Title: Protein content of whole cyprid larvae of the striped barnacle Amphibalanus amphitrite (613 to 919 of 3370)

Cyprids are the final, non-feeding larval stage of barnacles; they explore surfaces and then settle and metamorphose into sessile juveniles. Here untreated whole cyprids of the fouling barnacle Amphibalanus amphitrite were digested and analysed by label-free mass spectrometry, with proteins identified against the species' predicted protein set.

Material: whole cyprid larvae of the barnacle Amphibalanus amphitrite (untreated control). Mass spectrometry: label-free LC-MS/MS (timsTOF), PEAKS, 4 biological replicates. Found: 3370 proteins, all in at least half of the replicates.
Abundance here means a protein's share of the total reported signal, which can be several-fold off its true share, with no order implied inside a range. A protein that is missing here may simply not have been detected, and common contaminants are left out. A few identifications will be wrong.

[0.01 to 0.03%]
  XP_043188418.1 – uncharacterized protein LOC122363339
  XP_043188487.1 – proteasome subunit beta type-7-like isoform X3
  XP_043188607.1 – complement component 1 Q subcomponent-binding protein mitochondrial-like
  XP_043189071.1 – spectrin beta chain-like isoform X2
  XP_043189072.1 – spectrin beta chain-like isoform X3
  XP_043189113.1 – eukaryotic translation initiation factor 3 subunit E-B-like
  XP_043189121.1 – sorting nexin-2-like
  XP_043189637.1 – echinoderm microtubule-associated protein-like 2 isoform X2
  XP_043189736.1 – angiotensin-converting enzyme-like isoform X1
  XP_043189786.1 – probable 26S proteasome non-ATPase regulatory subunit 3
  XP_043190040.1 – phenylalanine--tRNA ligase beta subunit-like
  XP_043190047.1 – pyrroline-5-carboxylate reductase 3-like
  XP_043190081.1 – cytochrome c oxidase subunit 5B mitochondrial-like
  XP_043190271.1 – 1 4-alpha-glucan-branching enzyme-like isoform X2
  XP_043191119.1 – proteasome subunit beta type-1-like isoform X1
  XP_043191127.1 – ectonucleotide pyrophosphatase/phosphodiesterase family member 5-like
  XP_043191366.1 – putative pre-mRNA-splicing factor ATP-dependent RNA helicase PRP1
  XP_043191611.1 – phosphoglucomutase-like
  XP_043191618.1 – sarcoplasmic calcium-binding protein-like
  XP_043192393.1 – uncharacterized protein LOC122365328
  XP_043192542.1 – histidine--tRNA ligase cytoplasmic-like isoform X1
  XP_043192959.1 – glucosidase 2 subunit beta-like isoform X2
  XP_043193029.1 – 26S proteasome non-ATPase regulatory subunit 6-like
  XP_043193102.1 – 26S proteasome non-ATPase regulatory subunit 7-like
  XP_043193398.1 – sex-lethal homolog isoform X1
  XP_043193759.1 – eukaryotic peptide chain release factor GTP-binding subunit ERF3A-like
  XP_043193853.1 – dnaJ homolog shv-like isoform X2
  XP_043193903.1 – NADH dehydrogenase [ubiquinone] flavoprotein 1 mitochondrial-like
  XP_043193965.1 – elastin-like
  XP_043194346.1 – uncharacterized protein LOC122366303
  XP_043194367.1 – probable phosphoserine aminotransferase isoform X2
  XP_043194711.1 – threonine--tRNA ligase 1 cytoplasmic-like isoform X1
  XP_043195160.1 – alkaline phosphatase-like
  XP_043195231.1 – muscle LIM protein 1 isoform X3
  XP_043195532.1 – 4-aminobutyrate aminotransferase mitochondrial-like
  XP_043195546.1 – 60S ribosomal protein L7a-like
  XP_043195600.1 – ubiquitin-conjugating enzyme E2 N-like
  XP_043195988.1 – uncharacterized protein LOC122367172 isoform X2
  XP_043196008.1 – protein transport protein Sec31A-like partial
  XP_043196448.1 – muscle-specific protein 20-like
  XP_043196986.1 – calmodulin
  XP_043197176.1 – phosphomannomutase-like isoform X3
  XP_043197323.1 – MAP kinase-activated protein kinase 2-like
  XP_043197405.1 – enoyl-CoA delta isomerase 1 mitochondrial-like
  XP_043197460.1 – ruvB-like 2
  XP_043197569.1 – maltase A3-like isoform X1
  XP_043197576.1 – 26S proteasome non-ATPase regulatory subunit 2-like
  XP_043197659.1 – maltase A3-like
  XP_043197797.1 – protein phosphatase PP2A 55 kDa regulatory subunit-like
  XP_043198243.1 – pre-mRNA-processing factor 19-like isoform X1
  XP_043198834.1 – xaa-Pro aminopeptidase 1-like isoform X1
  XP_043199373.1 – peroxidase-like
  XP_043199589.1 – putative phospholipase B-like 2
  XP_043199594.1 – vesicle-associated membrane protein-associated protein A-like
  XP_043199781.1 – NADH dehydrogenase [ubiquinone] 1 beta subcomplex subunit 3-like
  XP_043200008.1 – phosphomethylethanolamine N-methyltransferase-like
  XP_043200094.1 – phosphate carrier protein mitochondrial-like
  XP_043200576.1 – NADH dehydrogenase [ubiquinone] 1 subunit C2-like
  XP_043201195.1 – RAC-beta serine/threonine-protein kinase-like isoform X1
  XP_043201236.1 – ubiquitin-conjugating enzyme E2 variant 2-like
  XP_043201648.1 – high mobility group protein DSP1-like
  XP_043201674.1 – dihydropyrimidinase-like
  XP_043201862.1 – phosphoglycerate kinase-like
  XP_043202015.1 – calcium-transporting ATPase sarcoplasmic/endoplasmic reticulum type-like isoform X4
  XP_043202192.1 – uncharacterized protein LOC122370565 isoform X1
  XP_043202549.1 – eukaryotic translation initiation factor 3 subunit K-like
  XP_043202819.1 – macrophage migration inhibitory factor homolog isoform X1
  XP_043203220.1 – 40S ribosomal protein S24-like isoform X2
  XP_043203491.1 – adenylate kinase isoenzyme 1-like isoform X3
  XP_043203885.1 – lethal(2) giant larvae protein homolog 1-like isoform X8
  XP_043203956.1 – mitochondrial carnitine/acylcarnitine carrier protein-like isoform X2
  XP_043203999.1 – eukaryotic translation initiation factor 2 subunit 3 Y-linked-like
  XP_043204326.1 – cell division cycle 5-like protein
  XP_043204340.1 – sulfotransferase 1A1-like
  XP_043204378.1 – ATP synthase subunit O mitochondrial-like
  XP_043204451.1 – neuroblast differentiation-associated protein AHNAK-like
  XP_043204459.1 – long-chain-fatty-acid--CoA ligase 1-like isoform X5
  XP_043204597.1 – fasciclin-3-like isoform X7
  XP_043204608.1 – proliferating cell nuclear antigen-like
  XP_043204755.1 – transmembrane protease serine 6-like
  XP_043205021.1 – actin-related protein 2 isoform X2
  XP_043205499.1 – calcium/calmodulin-dependent protein kinase type 1-like
  XP_043206096.1 – spectrin beta chain-like isoform X4
  XP_043206137.1 – charged multivesicular body protein 2a-like
  XP_043206141.1 – glycogen debranching enzyme-like isoform X1
  XP_043206573.1 – phosphomannomutase-like isoform X1
  XP_043206727.1 – neuroglian-like isoform X2
  XP_043207115.1 – proteasome subunit beta type-5-like
  XP_043207505.1 – long-chain-fatty-acid--CoA ligase 1-like isoform X3
  XP_043207675.1 – NADH dehydrogenase (ubiquinone) 23 kDa subunit isoform X2
  XP_043207804.1 – RNA-binding protein 4-like isoform X1
  XP_043207855.1 – glutathione peroxidase 7-like
  XP_043208153.1 – kynurenine formamidase-like
  XP_043208155.1 – ADP-ribosylation factor GTPase-activating protein 2-like isoform X1
  XP_043208214.1 – heat shock 70 kDa protein cognate 4-like
  XP_043208683.1 – myosin heavy chain muscle-like isoform X2
  XP_043208687.1 – myosin heavy chain muscle-like isoform X5
  XP_043208688.1 – myosin heavy chain muscle-like isoform X6
  XP_043208693.1 – myosin heavy chain muscle-like isoform X11
  XP_043208914.1 – failed axon connections homolog
  XP_043209465.1 – PC4 and SFRS1-interacting protein-like isoform X1
  XP_043209517.1 – vacuolar protein sorting-associated protein 4-like
  XP_043209538.1 – sepiapterin reductase-like
  XP_043209686.1 – TAR DNA-binding protein 43-like isoform X5
  XP_043210066.1 – NSFL1 cofactor p47-like isoform X1
  XP_043210244.1 – ras-related protein Rab-2-like isoform X1
  XP_043210331.1 – eukaryotic translation initiation factor 2 subunit 1-like
  XP_043210472.1 – RISC-loading complex subunit tarbp2-like isoform X1
  XP_043210586.1 – eukaryotic translation initiation factor 3 subunit L-like partial
  XP_043210974.1 – protein singed-like isoform X3
  XP_043211937.1 – stress-activated protein kinase JNK-like
  XP_043212345.1 – extended synaptotagmin-2-like
  XP_043212474.1 – proteasome subunit alpha type-2-like
  XP_043212525.1 – eukaryotic translation initiation factor 4E-like isoform X2
  XP_043212646.1 – cAMP-dependent protein kinase type I regulatory subunit-like
  XP_043213188.1 – glycerol-3-phosphate dehydrogenase
  XP_043213189.1 – glycerol-3-phosphate dehydrogenase
  XP_043213421.1 – 1 4-alpha-glucan-branching enzyme-like isoform X2
  XP_043213465.1 – inositol 2-dehydrogenase-like
  XP_043213642.1 – protein phosphatase 1 regulatory subunit 7-like
  XP_043213780.1 – long-chain-fatty-acid--CoA ligase 4-like
  XP_043213815.1 – neuroplastin-like isoform X2
  XP_043214060.1 – surfeit locus protein 1-like
  XP_043214294.1 – cleavage and polyadenylation specificity factor subunit 5-like
  XP_043214315.1 – persulfide dioxygenase ETHE1 mitochondrial-like
  XP_043214535.1 – RNA-binding protein 45-like
  XP_043214737.1 – hsp90 co-chaperone Cdc37-like
  XP_043214961.1 – 5'-3' exoribonuclease 2 homolog
  XP_043215102.1 – glutarate-semialdehyde dehydrogenase-like
  XP_043215595.1 – methylmalonyl-CoA mutase mitochondrial-like isoform X2
  XP_043215729.1 – ras-related protein Rab-11A-like
  XP_043215916.1 – uncharacterized protein LOC122378665
  XP_043216056.1 – eukaryotic translation initiation factor 3 subunit B-like
  XP_043216069.1 – NADH dehydrogenase [ubiquinone] 1 beta subcomplex subunit 10-like
  XP_043216263.1 – dnaJ homolog subfamily A member 2-like
  XP_043216448.1 – microtubule-associated protein RP/EB family member 1-like
  XP_043216653.1 – myosin heavy chain non-muscle-like isoform X5
  XP_043216794.1 – prohibitin-like
  XP_043216875.1 – protein ERGIC-53-like
  XP_043217039.1 – CDK5 regulatory subunit-associated protein 3-like
  XP_043217054.1 – trypsin-1-like
  XP_043217283.1 – proteasome subunit beta type-6-like
  XP_043217650.1 – actin-related protein 3
  XP_043217658.1 – fatty acid-binding protein-like
  XP_043217712.1 – endoplasmic reticulum resident protein 44-like
  XP_043218001.1 – dnaJ homolog subfamily A member 1-like isoform X2
  XP_043218322.1 – chloride intracellular channel exc-4-like
  XP_043218887.1 – delta-1-pyrroline-5-carboxylate synthase-like
  XP_043219141.1 – dnaJ protein homolog 1-like
  XP_043219413.1 – protein singed-like isoform X3
  XP_043219541.1 – myosin-2 essential light chain-like
  XP_043219556.1 – phosphoglycerate kinase-like
  XP_043219727.1 – protein SCO2 homolog mitochondrial-like
  XP_043219758.1 – sulfotransferase family cytosolic 1B member 1-like
  XP_043219759.1 – transgelin-3-like
  XP_043220297.1 – cell surface glycoprotein 1-like isoform X21
  XP_043220417.1 – nuclear migration protein nudC-like
  XP_043220916.1 – isoleucine--tRNA ligase cytoplasmic-like
  XP_043221039.1 – coronin-1C-like
  XP_043221123.1 – uncharacterized protein LOC122381236
  XP_043221767.1 – ADP ATP carrier protein-like
  XP_043221782.1 – myc box-dependent-interacting protein 1-like isoform X5
  XP_043221929.1 – tryptophan--tRNA ligase cytoplasmic-like isoform X1
  XP_043221935.1 – NADH-quinone oxidoreductase subunit B 2-like
  XP_043221997.1 – UV excision repair protein RAD23 homolog B-like
  XP_043222220.1 – small ubiquitin-related modifier-like
  XP_043222337.1 – actin-like protein 6B
  XP_043222555.1 – GTP-binding protein 128up
  XP_043223008.1 – apoptosis inhibitor 5-like isoform X2
  XP_043223097.1 – laminin subunit beta-1-like
  XP_043223435.1 – cytosolic 10-formyltetrahydrofolate dehydrogenase-like isoform X2
  XP_043223507.1 – ribosome-binding protein 1-like isoform X1
  XP_043223601.1 – neuroplastin-like isoform X5
  XP_043223701.1 – NADP-dependent malic enzyme-like isoform X2
  XP_043223997.1 – alpha-L-fucosidase-like
  XP_043224270.1 – adapter molecule Crk-like
  XP_043224419.1 – UMP-CMP kinase-like isoform X2
  XP_043224783.1 – coatomer subunit beta'-like
  XP_043224866.1 – 10 kDa heat shock protein mitochondrial-like
  XP_043225197.1 – protein LSM14 homolog B-like
  XP_043225255.1 – cytochrome b-c1 complex subunit 7-like
  XP_043225296.1 – transmembrane protease serine 9-like
  XP_043225569.1 – larval cuticle protein 65Ag1-like
  XP_043225725.1 – eukaryotic translation initiation factor 1A X-chromosomal-like
  XP_043225871.1 – prostaglandin reductase 1-like isoform X1
  XP_043225933.1 – neuroblast differentiation-associated protein AHNAK-like
  XP_043226829.1 – putative lysozyme-like protein
  XP_043227028.1 – reticulocalbin-2-like
  XP_043227029.1 – putative aminopeptidase W07G4.4
  XP_043227187.1 – carnitine O-palmitoyltransferase 2 mitochondrial-like
  XP_043227281.1 – dihydropyrimidine dehydrogenase
  XP_043227370.1 – UDP-glucose:glycoprotein glucosyltransferase 1-like isoform X2
  XP_043227387.1 – endothelin-converting enzyme-like 1
  XP_043227595.1 – cystatin-1-like
  XP_043227659.1 – alpha alpha-trehalose-phosphate synthase
  XP_043227920.1 – nucleolar protein 58-like
  XP_043227938.1 – eukaryotic translation initiation factor 4 gamma 1-like isoform X2
  XP_043228013.1 – serine/threonine-protein phosphatase 6 regulatory ankyrin repeat subunit A-like partial
  XP_043228043.1 – uncharacterized protein LOC122384569
  XP_043228255.1 – ferrochelatase mitochondrial-like
  XP_043228529.1 – GTP:AMP phosphotransferase AK3 mitochondrial-like
  XP_043228759.1 – glycogen debranching enzyme-like isoform X1
  XP_043228905.1 – uncharacterized protein LOC122385022
  XP_043228959.1 – sterol carrier protein 2-like
  XP_043229183.1 – mitogen-activated protein kinase 14-like isoform X2
  XP_043229246.1 – farnesyl pyrophosphate synthase-like isoform X2
  XP_043229305.1 – F-actin-capping protein subunit beta
  XP_043229403.1 – proteasome subunit beta type-3-like
  XP_043229503.1 – innexin inx2-like
  XP_043229611.1 – regulator of microtubule dynamics protein 1-like
  XP_043230356.1 – uncharacterized protein LOC122385840 isoform X2
  XP_043230452.1 – malate synthase-like
  XP_043230658.1 – beta-parvin-like
  XP_043230749.1 – ADP-ribosylation factor GTPase-activating protein 2-like isoform X1
  XP_043230888.1 – eukaryotic translation initiation factor 6-like
  XP_043230997.1 – adenylosuccinate lyase-like
  XP_043231013.1 – endothelial differentiation-related factor 1 homolog
  XP_043231146.1 – H/ACA ribonucleoprotein complex subunit 4-like
  XP_043231150.1 – methyltransferase-like protein 27
  XP_043231322.1 – proteasome subunit alpha type-7-like
  XP_043231908.1 – NSFL1 cofactor p47-like isoform X2
  XP_043231914.1 – N-acetylgalactosamine kinase-like isoform X1
  XP_043232235.1 – uncharacterized protein LOC122386754
  XP_043232439.1 – dihydropyrimidinase-like
  XP_043233027.1 – armadillo repeat-containing protein 6-like
  XP_043233222.1 – ATP-binding cassette sub-family E member 1-like
  XP_043233274.1 – hypoxanthine-guanine phosphoribosyltransferase-like
  XP_043233512.1 – peptide methionine sulfoxide reductase-like
  XP_043233711.1 – sec1 family domain-containing protein 1-like
  XP_043233896.1 – flotillin-2-like isoform X1
  XP_043234255.1 – alpha-L-fucosidase-like
  XP_043234515.1 – calumenin-like isoform X2
  XP_043234605.1 – cAMP-dependent protein kinase type I regulatory subunit-like
  XP_043234662.1 – uncharacterized protein LOC122387999
  XP_043234925.1 – indole-3-acetaldehyde oxidase-like
  XP_043234958.1 – tubulin-folding cofactor B-like isoform X2
  XP_043235029.1 – peflin-like
  XP_043235201.1 – cell division cycle 5-like protein
  XP_043235318.1 – neuronal calcium sensor 2-like
  XP_043235336.1 – eukaryotic translation initiation factor 3 subunit H-like
  XP_043235358.1 – peptidyl-prolyl cis-trans isomerase NIMA-interacting 1-like isoform X2
  XP_043235383.1 – 14-3-3 protein zeta-like isoform X1
  XP_043235411.1 – methylcrotonoyl-CoA carboxylase beta chain mitochondrial-like
  XP_043235743.1 – V-type proton ATPase subunit D-like
  XP_043235890.1 – ATP-dependent Clp protease ATP-binding subunit clpX-like mitochondrial isoform X2
  XP_043236409.1 – NADH-ubiquinone oxidoreductase 49 kDa subunit-like
  XP_043236658.1 – acyl-protein thioesterase 1-like
  XP_043236666.1 – procollagen-lysine 2-oxoglutarate 5-dioxygenase 1-like isoform X3
  XP_043237014.1 – filamin-A-like isoform X4
  XP_043237109.1 – cuticle protein 19-like
  XP_043237145.1 – AFG3-like protein 2
  XP_043237159.1 – puromycin-sensitive aminopeptidase-like
  XP_043237233.1 – putative lysozyme-like protein
  XP_043237575.1 – mesencephalic astrocyte-derived neurotrophic factor homolog
  XP_043237678.1 – electron transfer flavoprotein subunit beta-like
  XP_043237848.1 – mitochondrial carrier homolog 2-like isoform X3
  XP_043238301.1 – uncharacterized protein LOC122389895
  XP_043238607.1 – mitochondrial import receptor subunit TOM40 homolog 1-like
  XP_043238633.1 – long-chain specific acyl-CoA dehydrogenase mitochondrial-like
  XP_043238789.1 – xaa-Pro aminopeptidase 1-like
  XP_043238804.1 – prefoldin subunit 5-like
  XP_043239246.1 – ubiquitin-conjugating enzyme E2 N isoform X2
  XP_043239274.1 – troponin T-like isoform X13
  XP_043239385.1 – signal recognition particle 54 kDa protein-like isoform X1
  XP_043239390.1 – mitochondrial import inner membrane translocase subunit TIM44-like
  XP_043239511.1 – ferritin-1 chloroplastic-like
  XP_043240153.1 – histidine--tRNA ligase cytoplasmic-like isoform X1
  XP_043240469.1 – aminoacyl tRNA synthase complex-interacting multifunctional protein 1-like
  XP_043241228.1 – UV excision repair protein RAD23 homolog B-like
  XP_043241421.1 – myosin heavy chain muscle-like isoform X42
  XP_043241426.1 – myosin heavy chain muscle-like isoform X46
  XP_043242140.1 – 26S proteasome non-ATPase regulatory subunit 12-like isoform X2
  XP_043242891.1 – C-factor-like
  XP_043242995.1 – probable ATP-dependent RNA helicase DDX17
  XP_043243158.1 – skin secretory protein xP2-like isoform X2
  XP_043243238.1 – ATP synthase subunit delta mitochondrial-like
  XP_043243303.1 – clathrin interactor 1-like isoform X5
  XP_043243362.1 – reticulon-2-like isoform X3
  XP_043243884.1 – tropomodulin-like isoform X3
  XP_043244106.1 – polyadenylate-binding protein 2-like isoform X2
  XP_043244250.1 – 40S ribosomal protein S13-like
  XP_043244394.1 – coagulation factor X-like
  XP_043244396.1 – tubulin beta-1 chain
  XP_043244893.1 – galactose mutarotase-like
  XP_043244974.1 – aldehyde dehydrogenase mitochondrial-like
  XP_043245061.1 – protein obstructor-E-like isoform X1
  XP_043245062.1 – protein obstructor-E-like isoform X2
  XP_043245371.1 – beta-centractin-like
  XP_043245395.1 – ruvB-like 1
  XP_043245700.1 – troponin C-like
  XP_043245718.1 – bleomycin hydrolase-like
  XP_043245844.1 – peptidyl-prolyl cis-trans isomerase NIMA-interacting 1-like
  XP_043246528.1 – probable small nuclear ribonucleoprotein Sm D2
  XP_043246587.1 – aldehyde dehydrogenase family 16 member A1-like
  XP_043246837.1 – ubiquitin-conjugating enzyme E2 N-like
  XP_043246861.1 – bifunctional 3'-phosphoadenosine 5'-phosphosulfate synthase-like isoform X3
  XP_043246869.1 – histone H2A.V
  XP_043246879.1 – serine/threonine-protein phosphatase 2A catalytic subunit beta isoform
  XP_043246956.1 – NADH dehydrogenase [ubiquinone] 1 alpha subcomplex subunit 6-like
  XP_043247075.1 – larval cuticle protein 16/17-like
  XP_043247177.1 – ubiquilin-4-like
  XP_043247273.1 – alpha-N-acetylgalactosaminidase-like isoform X2
  XP_043247515.1 – DNA ligase 1-like isoform X1
  XP_043247516.1 – DNA ligase 1-like isoform X2
  XP_043247517.1 – DNA ligase 1-like isoform X3
  XP_043247518.1 – DNA ligase 1-like isoform X3
  XP_043247520.1 – DNA ligase 1-like isoform X3